# cut3, Structural maintenance of chromosomes protein 4, Schizosaccharomyces pombe [P41004]

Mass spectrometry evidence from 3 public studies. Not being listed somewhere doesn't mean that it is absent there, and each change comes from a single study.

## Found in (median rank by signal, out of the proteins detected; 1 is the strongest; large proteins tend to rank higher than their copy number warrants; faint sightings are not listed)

cultured cells  rank 1800 of 3600 (1 study)

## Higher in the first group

thiamine (4 h, slp1 repression) vs 0 h — fission yeast p41-nmt1:slp1 cells grown in EMM — 1.7-fold (n=4)
thiamine (5 h, slp1 repression) vs 0 h — fission yeast p41-nmt1:slp1 cells grown in EMM — 2.1-fold (n=4)
thiamine (6 h, slp1 repression) vs 0 h — fission yeast p41-nmt1:slp1 cells grown in EMM — 2-fold (n=4)
phosphate-free medium for 12 h vs before starvation — Schizosaccharomyces pombe whole-cell lysates — 1.3-fold
phosphate-free medium for 24 h vs before starvation — Schizosaccharomyces pombe whole-cell lysates — 1.4-fold